Title: Protein content of developing Sorghum bicolor BTx623 seeds at 12 days after anthesis (1 to 243 of 7776)

Whole developing seeds of the sorghum cultivar BTx623, the line used for the sorghum reference genome, were harvested 12 days after flowering. Their proteins were digested with trypsin and measured by label-free data-independent acquisition. At this stage the grain is filling: the endosperm is laying down starch and storage proteins, and the surrounding pericarp is still green.

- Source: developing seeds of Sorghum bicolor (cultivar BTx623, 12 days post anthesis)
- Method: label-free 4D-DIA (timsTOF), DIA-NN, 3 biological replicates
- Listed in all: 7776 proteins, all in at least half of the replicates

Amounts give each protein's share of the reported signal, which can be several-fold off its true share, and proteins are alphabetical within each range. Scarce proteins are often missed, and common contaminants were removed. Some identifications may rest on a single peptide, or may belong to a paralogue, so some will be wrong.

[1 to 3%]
{"symbol": "SORBI_3004G205100", "accession": "C5XX52", "protein": "Glyceraldehyde-3-phosphate dehydrogenase"}
{"symbol": "SORBI_3010G182100", "accession": "A0A194YJY9", "protein": "Elongation factor 1-alpha"}

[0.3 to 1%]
{"gene": "131L1.8", "protein id": "Q5NKS5", "protein name": "Starch synthase, chloroplastic/amyloplastic"}
{"gene": "atpB", "protein id": "A1E9T1", "protein name": "ATP synthase subunit beta, chloroplastic"}
{"gene": "SORBI_3001G021300", "protein id": "A0A1B6QGY0", "protein name": "Tr-type G domain-containing protein"}
{"gene": "SORBI_3001G059800", "protein id": "A0A1Z5S4J3", "protein name": "Cupin type-1 domain-containing protein"}
{"gene": "SORBI_3001G219300", "protein id": "C5WYF2", "protein name": "Malate dehydrogenase"}
{"gene": "SORBI_3001G295200", "protein id": "C5WRH5", "protein name": "Nucleoside diphosphate kinase"}
{"gene": "SORBI_3001G410200", "protein id": "C5WNL8", "protein name": "L-ascorbate peroxidase"}
{"gene": "SORBI_3002G028100", "protein id": "C5X8V7", "protein name": "Bifunctional inhibitor/plant lipid transfer protein/seed storage helical domain-containing protein"}
{"gene": "SORBI_3002G054000", "protein id": "A0A1B6Q9D0", "protein name": "Large ribosomal subunit protein uL4 C-terminal domain-containing protein"}
{"gene": "SORBI_3002G078800", "protein id": "C5XDD3", "protein name": "Bifunctional inhibitor/plant lipid transfer protein/seed storage helical domain-containing protein"}
{"gene": "SORBI_3002G291200", "protein id": "A0A1B6QE21", "protein name": "UTP--glucose-1-phosphate uridylyltransferase"}
{"gene": "SORBI_3002G306900", "protein id": "C5X972", "protein name": "Nucleoside diphosphate kinase"}
{"gene": "SORBI_3002G403400", "protein id": "C5X4Q7", "protein name": "Histone H2B"}
{"gene": "SORBI_3002G406500", "protein id": "C5X4T4", "protein name": "Translation elongation factor EF1B beta/delta subunit guanine nucleotide exchange domain-containing protein"}
{"gene": "SORBI_3002G431100", "protein id": "C5X6H6", "protein name": "L-ascorbate peroxidase"}
{"gene": "SORBI_3003G057366", "protein id": "A0A1W0VVX1", "protein name": "Histone H4"}
{"gene": "SORBI_3003G072300", "protein id": "C5XQ07", "protein name": "Triosephosphate isomerase, cytosolic"}
{"gene": "SORBI_3003G326300", "protein id": "C5XMG8", "protein name": "Bifunctional inhibitor/plant lipid transfer protein/seed storage helical domain-containing protein"}
{"gene": "SORBI_3003G393900", "protein id": "C5XFH6", "protein name": "Fructose-bisphosphate aldolase"}
{"gene": "SORBI_3004G055200", "protein id": "A0A194YMV2", "protein name": "Phosphoglycerate kinase"}
{"gene": "SORBI_3004G085100", "protein id": "C5XXW5", "protein name": "ADP,ATP carrier protein"}
{"gene": "SORBI_3005G074400", "protein id": "A0A1B6PQQ6", "protein name": "Protein disulfide-isomerase"}
{"gene": "SORBI_3006G111100", "protein id": "C5YA79", "protein name": "Bet v I/Major latex protein domain-containing protein"}
{"gene": "SORBI_3007G085000", "protein id": "A0A109ND69", "protein name": "Ribosomal protein L30 ferredoxin-like fold domain-containing protein"}
{"gene": "SORBI_3008G088200", "protein id": "C5YU58", "protein name": "Uncharacterized protein"}
{"gene": "SORBI_3008G114500", "protein id": "C5YP98", "protein name": "Histone H2A"}
{"gene": "SORBI_3008G136000", "protein id": "C5YPZ1", "protein name": "Uncharacterized protein"}
{"gene": "SORBI_3009G007100", "protein id": "C5YY38", "protein name": "Cupin type-1 domain-containing protein"}
{"gene": "SORBI_3009G015900", "protein id": "C5YYL4", "protein name": "Histone H2A"}
{"gene": "SORBI_3009G021400", "protein id": "C5YYZ4", "protein name": "Dirigent protein"}
{"gene": "SORBI_3009G054800", "protein id": "C5Z0N6", "protein name": "Ubiquitin-like domain-containing protein"}
{"gene": "SORBI_3009G132900", "protein id": "A0A1B6P8M2", "protein name": "Pyruvate, phosphate dikinase"}
{"gene": "SORBI_3009G163900", "protein id": "C5YZA1", "protein name": "Uncharacterized protein"}
{"gene": "SORBI_3009G186400", "protein id": "C5Z0E2", "protein name": "Bifunctional inhibitor/plant lipid transfer protein/seed storage helical domain-containing protein"}
{"gene": "SORBI_3009G239900", "protein id": "C5YW13", "protein name": "Ketol-acid reductoisomerase"}
{"gene": "SORBI_3009G240900", "protein id": "C5YW22", "protein name": "GTP-binding nuclear protein"}
{"gene": "SORBI_3010G027000", "protein id": "A0A194YGY2", "protein name": "phosphopyruvate hydratase"}
{"gene": "SORBI_3010G060500", "protein id": "A0A194YHL5", "protein name": "Large ribosomal subunit protein uL23 N-terminal domain-containing protein"}
{"gene": "SUSY2", "protein id": "B9VAS9", "protein name": "Sucrose synthase"}

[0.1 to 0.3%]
{"symbol": "19akb3", "accession": "A9XEC1", "protein name": "19kD-like alpha kafirin B3"}
{"symbol": "atpA", "accession": "A1E9S1", "protein name": "ATP synthase subunit alpha, chloroplastic"}
{"symbol": "k2b", "accession": "C5YXY4", "protein name": "Beta-kafirin"}
{"symbol": "k2g", "accession": "C5XDL2", "protein name": "Gamma-kafirin"}
{"symbol": "psbD", "accession": "A1E9Q9", "protein name": "Photosystem II D2 protein"}
{"symbol": "rbcL", "accession": "A1E9T2", "protein name": "Ribulose bisphosphate carboxylase large chain"}
{"symbol": "RBCS", "accession": "C5Y519", "protein name": "Ribulose bisphosphate carboxylase small subunit, chloroplastic"}
{"symbol": "Sb03g046810", "accession": "P84516", "protein name": "Cationic peroxidase SPC4"}
{"symbol": "SB20O07.21", "accession": "Q6JAG4", "protein name": "Glutathione peroxidase"}
{"symbol": "SORBI_3001G018900", "accession": "C5WT26", "protein name": "40S ribosomal protein S4"}
{"symbol": "SORBI_3001G034700", "accession": "A0A1B6QH55", "protein name": "ADF-H domain-containing protein"}
{"symbol": "SORBI_3001G058900", "accession": "C5WY08", "protein name": "40S ribosomal protein S18"}
{"symbol": "SORBI_3001G083900", "accession": "A0A1B6QHW4", "protein name": "Alpha-1,4 glucan phosphorylase"}
{"symbol": "SORBI_3001G116500", "accession": "C5WN27", "protein name": "phosphoglucomutase (alpha-D-glucose-1,6-bisphosphate-dependent)"}
{"symbol": "SORBI_3001G125900", "accession": "C5WNU9", "protein name": "Lipoxygenase"}
{"symbol": "SORBI_3001G173300", "accession": "C5WT90", "protein name": "UDP-arabinopyranose mutase"}
{"symbol": "SORBI_3001G197400", "accession": "C5WW94", "protein name": "Actin-1"}
{"symbol": "SORBI_3001G260800", "accession": "A0A1B6QL31", "protein name": "Alanine aminotransferase 2"}
{"symbol": "SORBI_3001G334300", "accession": "A0A1B6QMI3", "protein name": "40S ribosomal protein S19"}
{"symbol": "SORBI_3001G344500", "accession": "C5WXJ1", "protein name": "Sucrose synthase"}
{"symbol": "SORBI_3001G353501", "accession": "A0A1Z5S985", "protein name": "Bifunctional inhibitor/plant lipid transfer protein/seed storage helical domain-containing protein"}
{"symbol": "SORBI_3001G371900", "accession": "A0A1B6QN96", "protein name": "Superoxide dismutase [Cu-Zn]"}
{"symbol": "SORBI_3001G374600", "accession": "A0A1B6QN98", "protein name": "Desiccation-related protein PCC13-62"}
{"symbol": "SORBI_3001G376600", "accession": "C5X0P2", "protein name": "Ribosomal protein L22"}
{"symbol": "SORBI_3001G403500", "accession": "A0A1B6QNT2", "protein name": "40S ribosomal protein S7"}
{"symbol": "SORBI_3001G436200", "accession": "C5WQX5", "protein name": "Small ribosomal subunit protein uS10 domain-containing protein"}
{"symbol": "SORBI_3001G467300", "accession": "A0A1B6QPU3", "protein name": "Small ribosomal subunit protein eS1"}
{"symbol": "SORBI_3001G493001", "accession": "A0A1Z5SBA4", "protein name": "40S ribosomal protein S28"}
{"symbol": "SORBI_3001G519800", "accession": "A0A1B6QQR5", "protein name": "Glyceraldehyde-3-phosphate dehydrogenase"}
{"symbol": "SORBI_3001G535600", "accession": "A0A1Z5SBV8", "protein name": "Bifunctional inhibitor/plant lipid transfer protein/seed storage helical domain-containing protein"}
{"symbol": "SORBI_3001G535900", "accession": "C5WMN1", "protein name": "Uncharacterized protein"}
{"symbol": "SORBI_3002G057900", "accession": "A0A1W0W2G8", "protein name": "Thioredoxin"}
{"symbol": "SORBI_3002G077500", "accession": "C5XDC3", "protein name": "Bifunctional inhibitor/plant lipid transfer protein/seed storage helical domain-containing protein"}
{"symbol": "SORBI_3002G115000", "accession": "C5X4C8", "protein name": "Uncharacterized protein"}
{"symbol": "SORBI_3002G118000", "accession": "A0A1B6QAN1", "protein name": "Uncharacterized protein"}
{"symbol": "SORBI_3002G180300", "accession": "C5XAN7", "protein name": "Uncharacterized protein"}
{"symbol": "SORBI_3002G258800", "accession": "A0A1B6QDI2", "protein name": "60S ribosomal protein L7a"}
{"symbol": "SORBI_3002G288300", "accession": "C5X7M3", "protein name": "Chlorophyll a-b binding protein, chloroplastic"}
{"symbol": "SORBI_3002G317600", "accession": "A0A1B6QEI0", "protein name": "Uncharacterized protein"}
{"symbol": "SORBI_3002G373800", "accession": "C5XE07", "protein name": "Translation elongation factor EF1B beta/delta subunit guanine nucleotide exchange domain-containing protein"}
{"symbol": "SORBI_3002G379500", "accession": "A0A1W0W7C8", "protein name": "40S ribosomal protein S6"}
{"symbol": "SORBI_3002G391100", "accession": "C5X3B9", "protein name": "Peroxiredoxin"}
{"symbol": "SORBI_3002G407900", "accession": "A0A1B6QG56", "protein name": "Superoxide dismutase [Cu-Zn]"}
{"symbol": "SORBI_3002G420800", "accession": "A0A1B6QGD5", "protein name": "PH domain-containing protein"}
{"symbol": "SORBI_3002G420900", "accession": "C5X5M7", "protein name": "PH domain-containing protein"}
{"symbol": "SORBI_3003G012700", "accession": "C5XKB8", "protein name": "Small ribosomal subunit protein uS8c"}
{"symbol": "SORBI_3003G078200", "accession": "C5XQP0", "protein name": "KOW domain-containing protein"}
{"symbol": "SORBI_3003G088400", "accession": "C5XQX6", "protein name": "Bowman-Birk serine protease inhibitors family domain-containing protein"}
{"symbol": "SORBI_3003G230500", "accession": "O48877", "protein name": "Glucose-1-phosphate adenylyltransferase"}
{"symbol": "SORBI_3003G303300", "accession": "A0A1B6Q670", "protein name": "Aspartate aminotransferase"}
{"symbol": "SORBI_3003G322400", "accession": "C5XMD2", "protein name": "40S ribosomal protein S25"}
{"symbol": "SORBI_3003G336000", "accession": "A0A1B6Q6S1", "protein name": "phosphoglycerate mutase (2,3-diphosphoglycerate-independent)"}
{"symbol": "SORBI_3003G337000", "accession": "C5XN94", "protein name": "E2 ubiquitin-conjugating enzyme"}
{"symbol": "SORBI_3003G385500", "accession": "C5XES4", "protein name": "Lipoxygenase"}
{"symbol": "SORBI_3003G387900", "accession": "A0A1B6Q7J3", "protein name": "Large ribosomal subunit protein uL18 C-terminal eukaryotes domain-containing protein"}
{"symbol": "SORBI_3003G408100", "accession": "C5XGD3", "protein name": "60S ribosomal protein L13"}
{"symbol": "SORBI_3003G438700", "accession": "C5XJ89", "protein name": "Uncharacterized protein"}
{"symbol": "SORBI_3004G011700", "accession": "A0A194YM64", "protein name": "Uncharacterized protein"}
{"symbol": "SORBI_3004G018200", "accession": "C5XT02", "protein name": "Uncharacterized protein"}
{"symbol": "SORBI_3004G039400", "accession": "C5XUM2", "protein name": "RNA helicase"}
{"symbol": "SORBI_3004G056400", "accession": "C5XW45", "protein name": "Glyceraldehyde-3-phosphate dehydrogenase"}
{"symbol": "SORBI_3004G094700", "accession": "A0A194YNQ1", "protein name": "Vacuolar proton pump subunit B"}
{"symbol": "SORBI_3004G152400", "accession": "C5XSJ0", "protein name": "60S ribosomal protein L35"}
{"symbol": "SORBI_3004G160700", "accession": "C5XTA6", "protein name": "Ribonuclease"}
{"symbol": "SORBI_3004G163700", "accession": "C5XTD4", "protein name": "1,4-alpha-glucan branching enzyme"}
{"symbol": "SORBI_3004G198400", "accession": "C5XWF4", "protein name": "60S ribosomal protein L6"}
{"symbol": "SORBI_3004G244800", "accession": "C5XZ84", "protein name": "40S ribosomal protein S8"}
{"symbol": "SORBI_3004G259200", "accession": "A0A194YRR0", "protein name": "ADP/ATP translocase"}
{"symbol": "SORBI_3004G271400", "accession": "C5Y0E9", "protein name": "60S ribosomal protein L12"}
{"symbol": "SORBI_3004G327800", "accession": "C5XUE1", "protein name": "Cytochrome b5 heme-binding domain-containing protein"}
{"symbol": "SORBI_3004G335000", "accession": "A0A194YST1", "protein name": "AAA+ ATPase domain-containing protein"}
{"symbol": "SORBI_3004G335600", "accession": "C5XV41", "protein name": "40S ribosomal protein S30"}
{"symbol": "SORBI_3004G354500", "accession": "A0A1Z5RRE7", "protein name": "DUF6817 domain-containing protein"}
{"symbol": "SORBI_3005G005500", "accession": "C5Y309", "protein name": "Macrophage migration inhibitory factor homolog"}
{"symbol": "SORBI_3005G019700", "accession": "C5Y3N7", "protein name": "40S ribosomal protein S16"}
{"symbol": "SORBI_3005G050500", "accession": "A0A1B6PQ87", "protein name": "Ribosomal protein L3"}
{"symbol": "SORBI_3005G112800", "accession": "A0A1B6PRP0", "protein name": "Adenosylhomocysteinase"}
{"symbol": "SORBI_3005G229300", "accession": "A0A1B6PU65", "protein name": "Small ribosomal subunit protein uS2"}
{"symbol": "SORBI_3006G035900", "accession": "C5YDP0", "protein name": "40S ribosomal protein S8"}
{"symbol": "SORBI_3006G067800", "accession": "C5YFT4", "protein name": "60S acidic ribosomal protein P2"}
{"symbol": "SORBI_3006G081100", "accession": "C5YGH8", "protein name": "Plectin/eS10 N-terminal domain-containing protein"}
{"symbol": "SORBI_3006G106100", "accession": "C5Y9U0", "protein name": "40S ribosomal protein S14"}
{"symbol": "SORBI_3006G141700", "accession": "C5YBX1", "protein name": "Glutaredoxin domain-containing protein"}
{"symbol": "SORBI_3006G154300", "accession": "C5YCI1", "protein name": "Alpha-amylase/subtilisin inhibitor"}
{"symbol": "SORBI_3006G281800", "accession": "C5YB63", "protein name": "Uncharacterized protein"}
{"symbol": "SORBI_3007G018300", "accession": "C5YM25", "protein name": "60S acidic ribosomal protein P1"}
{"symbol": "SORBI_3007G019400", "accession": "C5YMD1", "protein name": "Small ribosomal subunit protein uS15 N-terminal domain-containing protein"}
{"symbol": "SORBI_3007G068100", "accession": "C5YIC1", "protein name": "Aconitate hydratase"}
{"symbol": "SORBI_3007G069200", "accession": "A0A1B6PG41", "protein name": "Lactoylglutathione lyase"}
{"symbol": "SORBI_3007G101500", "accession": "A0A1B6PGV5", "protein name": "Glucose-1-phosphate adenylyltransferase"}
{"symbol": "SORBI_3007G181600", "accession": "C5YH68", "protein name": "Enoyl reductase (ER) domain-containing protein"}
{"symbol": "SORBI_3007G186800", "accession": "C5YHK9", "protein name": "14-3-3 domain-containing protein"}
{"symbol": "SORBI_3007G192800", "accession": "C5YHS3", "protein name": "NTF2 domain-containing protein"}
{"symbol": "SORBI_3007G216300", "accession": "C5YJ75", "protein name": "Histidine kinase/HSP90-like ATPase domain-containing protein"}
{"symbol": "SORBI_3008G030600", "accession": "A0A1B6PBT7", "protein name": "Non-specific lipid-transfer protein"}
{"symbol": "SORBI_3008G030700", "accession": "C5YRL0", "protein name": "Non-specific lipid-transfer protein"}
{"symbol": "SORBI_3008G053200", "accession": "C5YSP7", "protein name": "Fructose-bisphosphate aldolase"}
{"symbol": "SORBI_3008G084100", "accession": "C5YU07", "protein name": "adenylate kinase"}
{"symbol": "SORBI_3008G100000", "accession": "C5YNT6", "protein name": "30S ribosomal protein S4, chloroplastic"}
{"symbol": "SORBI_3008G109600", "accession": "C5YP38", "protein name": "Fe2OG dioxygenase domain-containing protein"}
{"symbol": "SORBI_3008G134900", "accession": "A0A1Z5R6H7", "protein name": "Translocon-associated protein subunit beta"}
{"symbol": "SORBI_3008G178800", "accession": "A0A1B6PEC9", "protein name": "5-methyltetrahydropteroyltriglutamate--homocysteine S-methyltransferase"}
{"symbol": "SORBI_3009G009800", "accession": "C5YYF4", "protein name": "Subtilisin-chymotrypsin inhibitor-2A"}
{"symbol": "SORBI_3009G009900", "accession": "C5YYF5", "protein name": "Uncharacterized protein"}
{"symbol": "SORBI_3009G017600", "accession": "C5YYX1", "protein name": "Cupin type-1 domain-containing protein"}
{"symbol": "SORBI_3009G021300", "accession": "C5YYZ3", "protein name": "Dirigent protein"}
{"symbol": "SORBI_3009G022400", "accession": "C5YZ01", "protein name": "Ribosomal protein L13a"}
{"symbol": "SORBI_3009G048100", "accession": "C5Z0G8", "protein name": "Fungal lipase-type domain-containing protein"}
{"symbol": "SORBI_3009G050300", "accession": "C5Z0J3", "protein name": "Large ribosomal subunit protein uL15/eL18 domain-containing protein"}
{"symbol": "SORBI_3009G052400", "accession": "C5Z0L2", "protein name": "H(+)-exporting diphosphatase"}
{"symbol": "SORBI_3009G116500", "accession": "A0A1B6P862", "protein name": "AB hydrolase-1 domain-containing protein"}
{"symbol": "SORBI_3009G153000", "accession": "C5YYR1", "protein name": "Actin-1"}
{"symbol": "SORBI_3009G173500", "accession": "C5YZS0", "protein name": "40S ribosomal protein S26"}
{"symbol": "SORBI_3009G223300", "accession": "C5YV24", "protein name": "Uncharacterized protein"}
{"symbol": "SORBI_3009G224400", "accession": "A0A1B6PA06", "protein name": "ATP synthase subunit beta"}
{"symbol": "SORBI_3009G234800", "accession": "A0A1B6PA25", "protein name": "Peptidase A1 domain-containing protein"}
{"symbol": "SORBI_3010G000500", "accession": "C5Z216", "protein name": "Plastocyanin"}
{"symbol": "SORBI_3010G026925", "accession": "A0A1W0VR62", "protein name": "phosphopyruvate hydratase"}
{"symbol": "SORBI_3010G044900", "accession": "C5Z4E5", "protein name": "Esterase"}
{"symbol": "SORBI_3010G076400", "accession": "C5Z622", "protein name": "40S ribosomal protein S17"}
{"symbol": "SORBI_3010G118900", "accession": "C5Z8N0", "protein name": "FAS1 domain-containing protein"}
{"symbol": "SORBI_3010G173100", "accession": "C5Z529", "protein name": "Elongation factor 1-gamma 2"}
{"symbol": "SORBI_3010G224900", "accession": "C5Z7S0", "protein name": "Tubulin beta chain"}
{"symbol": "SORBI_3010G227400", "accession": "A0A1W0VUE2", "protein name": "alpha-glucosidase"}
{"symbol": "SORBI_3010G230700", "accession": "A0A194YL15", "protein name": "60S ribosomal protein L27"}
{"symbol": "SORBI_3010G262500", "accession": "A0A194YMM6", "protein name": "Glyceraldehyde-3-phosphate dehydrogenase"}

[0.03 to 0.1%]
{"gene": "psbC", "protein id": "A1E9R0", "name": "Photosystem II CP43 reaction center protein"}
{"gene": "SORBI_3001G073700", "protein id": "C5WZ62", "name": "Tubulin alpha chain"}
{"gene": "SORBI_3001G098500", "protein id": "A0A1B6QI81", "name": "CBS domain-containing protein"}
{"gene": "SORBI_3001G107100", "protein id": "A0A1B6QIB9", "name": "Tubulin alpha chain"}
{"gene": "SORBI_3001G129000", "protein id": "A0A1B6QIR3", "name": "Uncharacterized protein"}
{"gene": "SORBI_3001G130301", "protein id": "A0A1Z5S5F3", "name": "Small ribosomal subunit protein eS21"}
{"gene": "SORBI_3001G175300", "protein id": "C5WTA2", "name": "TRASH domain-containing protein"}
{"gene": "SORBI_3001G177800", "protein id": "C5WTC9", "name": "Uncharacterized protein"}
{"gene": "SORBI_3001G208100", "protein id": "C5WXC7", "name": "Alpha-galactosidase"}
{"gene": "SORBI_3001G226500", "protein id": "C5WZD5", "name": "60S ribosomal protein L21"}
{"gene": "SORBI_3001G350600", "protein id": "A0A1B6QMT0", "name": "Cytochrome c oxidase subunit"}
{"gene": "SORBI_3001G385900", "protein id": "C5X1Q1", "name": "PH domain-containing protein"}
{"gene": "SORBI_3001G388600", "protein id": "C5X1S5", "name": "HIT domain-containing protein"}
{"gene": "SORBI_3001G403400", "protein id": "C5WNG2", "name": "Malonyl-CoA:ACP transacylase (MAT) domain-containing protein"}
{"gene": "SORBI_3001G442200", "protein id": "C5WRL4", "name": "Purple acid phosphatase"}
{"gene": "SORBI_3002G030200", "protein id": "C5X9F7", "name": "23 kDa subunit of oxygen evolving system of photosystem II"}
{"gene": "SORBI_3002G047600", "protein id": "C5XAD5", "name": "Ribosomal protein L15"}
{"gene": "SORBI_3002G077600", "protein id": "C5XDC4", "name": "Bifunctional inhibitor/plant lipid transfer protein/seed storage helical domain-containing protein"}
{"gene": "SORBI_3002G087500", "protein id": "C5X1Y4", "name": "Ribosome-inactivating protein"}
{"gene": "SORBI_3002G088000", "protein id": "C5X1Y8", "name": "Glycosyltransferase"}
{"gene": "SORBI_3002G133800", "protein id": "A0A1B6QB11", "name": "monodehydroascorbate reductase (NADH)"}
{"gene": "SORBI_3002G150700", "protein id": "A0A1B6QBF0", "name": "Polyadenylate-binding protein"}
{"gene": "SORBI_3002G179300", "protein id": "C5XAM5", "name": "Ribosomal protein L35A"}
{"gene": "SORBI_3002G329600", "protein id": "C5XAT4", "name": "Uncharacterized protein"}
{"gene": "SORBI_3002G352200", "protein id": "A0A1B6QF74", "name": "Succinate--CoA ligase [ADP-forming] subunit alpha, mitochondrial"}
{"gene": "SORBI_3002G363100", "protein id": "A0A1B6QFD0", "name": "Eukaryotic translation initiation factor 5A"}
{"gene": "SORBI_3002G424350", "protein id": "A0A1B6QGF6", "name": "EF-hand domain-containing protein"}
{"gene": "SORBI_3003G109600", "protein id": "A0A1W0VWV3", "name": "Small ribosomal subunit protein uS7c"}
{"gene": "SORBI_3003G126800", "protein id": "C5XGM0", "name": "Cysteine proteinase inhibitor"}
{"gene": "SORBI_3003G136200", "protein id": "C5XHF1", "name": "Germin-like protein"}
{"gene": "SORBI_3003G152900", "protein id": "C5XIY9", "name": "Dihydrolipoyl dehydrogenase"}
{"gene": "SORBI_3003G244200", "protein id": "C5XFB9", "name": "V-type proton ATPase subunit E"}
{"gene": "SORBI_3003G330300", "protein id": "C5XN41", "name": "Calmodulin-like protein 1"}
{"gene": "SORBI_3003G401200", "protein id": "C5XG77", "name": "Methanethiol oxidase"}
{"gene": "SORBI_3003G416300", "protein id": "A0A1B6Q818", "name": "glutathione transferase"}
{"gene": "SORBI_3003G436700", "protein id": "C5XIN8", "name": "Plectin/eS10 N-terminal domain-containing protein"}
{"gene": "SORBI_3004G006300", "protein id": "A0A1Z5RK96", "name": "TCTP domain-containing protein"}
{"gene": "SORBI_3004G018400", "protein id": "C5XT06", "name": "Peptidyl-prolyl cis-trans isomerase"}
{"gene": "SORBI_3004G030000", "protein id": "C5XTU6", "name": "Mitochondrial ATP synthase"}
{"gene": "SORBI_3004G078000", "protein id": "A0A194YPD4", "name": "Citrate synthase"}
{"gene": "SORBI_3004G094200", "protein id": "C5XY44", "name": "Elongation factor 1-gamma 2"}
{"gene": "SORBI_3004G120150", "protein id": "A0A1Z5RN14", "name": "ATPase F1/V1/A1 complex alpha/beta subunit N-terminal domain-containing protein"}
{"gene": "SORBI_3004G168500", "protein id": "C5XU11", "name": "2-Cys peroxiredoxin BAS1, chloroplastic"}
{"gene": "SORBI_3004G220000", "protein id": "A0A194YR04", "name": "Adenosine kinase"}
{"gene": "SORBI_3004G224900", "protein id": "C5XY69", "name": "Proteasome subunit alpha type"}
{"gene": "SORBI_3005G003300", "protein id": "C5Y2Y8", "name": "Clathrin heavy chain"}
{"gene": "SORBI_3005G103500", "protein id": "A0A1B6PRF2", "name": "Alcohol dehydrogenase 1"}
{"gene": "SORBI_3005G165700", "protein id": "C5Y598", "name": "Plant antimicrobial peptide domain-containing protein"}
{"gene": "SORBI_3005G224500", "protein id": "C5Y8G7", "name": "Peptidase A1 domain-containing protein"}
{"gene": "SORBI_3006G062500", "protein id": "A0A1B6PKJ4", "name": "Calnexin"}
{"gene": "SORBI_3006G108400", "protein id": "C5Y9W4", "name": "14-3-3 domain-containing protein"}
{"gene": "SORBI_3006G116700", "protein id": "C5YAD0", "name": "60S ribosomal protein L6"}
{"gene": "SORBI_3006G276700", "protein id": "A0A1B6PPB3", "name": "Soluble inorganic pyrophosphatase"}
{"gene": "SORBI_3007G014700", "protein id": "A0A1B6PEZ5", "name": "fructokinase"}
{"gene": "SORBI_3007G029400", "protein id": "C5YMX6", "name": "60S acidic ribosomal protein P0"}
{"gene": "SORBI_3007G053300", "protein id": "C5YHF8", "name": "30S ribosomal protein S3, chloroplastic"}
{"gene": "SORBI_3007G137600", "protein id": "A0A1Z5R9Q9", "name": "Malate dehydrogenase"}
{"gene": "SORBI_3007G169500", "protein id": "C5YN77", "name": "Ribosomal protein"}
{"gene": "SORBI_3007G172100", "protein id": "C5YNA1", "name": "Cysteine proteinase"}
{"gene": "SORBI_3007G197800", "protein id": "C5YI63", "name": "60S ribosomal protein L32"}
{"gene": "SORBI_3008G098800", "protein id": "C5YNS4", "name": "40S ribosomal protein S6"}
{"gene": "SORBI_3008G131200", "protein id": "C5YPU7", "name": "Uncharacterized protein"}
{"gene": "SORBI_3009G017800", "protein id": "C5YYX3", "name": "Dehydroascorbate reductase"}
{"gene": "SORBI_3009G093200", "protein id": "C5YVR0", "name": "Superoxide dismutase"}
{"gene": "SORBI_3009G104100", "protein id": "C5YWC5", "name": "ERBB-3 BINDING PROTEIN 1"}
{"gene": "SORBI_3009G163800", "protein id": "A0A1B6P8U4", "name": "60S ribosomal protein L36"}
{"gene": "SORBI_3009G215200", "protein id": "A0A1B6P9L7", "name": "Ribosomal eL28/Mak16 domain-containing protein"}
{"gene": "SORBI_3009G240700", "protein id": "C5YW21", "name": "Malate dehydrogenase"}
{"gene": "SORBI_3009G242400", "protein id": "C5YW39", "name": "40S ribosomal protein S12"}
{"gene": "SORBI_3009G259200", "protein id": "A0A1B6PBB3", "name": "Nucleoside diphosphate kinase"}
{"gene": "SORBI_3010G005300", "protein id": "C5Z267", "name": "Large ribosomal subunit protein uL6 alpha-beta domain-containing protein"}
{"gene": "SORBI_3010G093400", "protein id": "A0A194YI48", "name": "starch synthase"}
{"gene": "SORBI_3010G218400", "protein id": "C5Z7B5", "name": "V-type proton ATPase catalytic subunit A"}
{"gene": "SORBI_3010G251600", "protein id": "C5Z967", "name": "60S acidic ribosomal protein P3"}
{"gene": "SORBI_3010G273800", "protein id": "Q9M6P8", "name": "1,4-alpha-glucan branching enzyme"}
{"gene": "SORBI_3010G274500", "protein id": "C5Z2J6", "name": "Catalase"}

Translation factors, glycolytic enzymes (GAPDH, enolase, phosphoglycerate kinase, aldolase, triosephosphate isomerase), histones and ribosomal proteins rank high, as expected for tissue that is still growing and dividing. Pyruvate, phosphate dikinase, sucrose synthase and granule-bound starch synthase also rank high, in line with active starch filling. Kafirin storage proteins are not among the top entries, which may partly reflect the poor solubility of prolamins in this extraction buffer.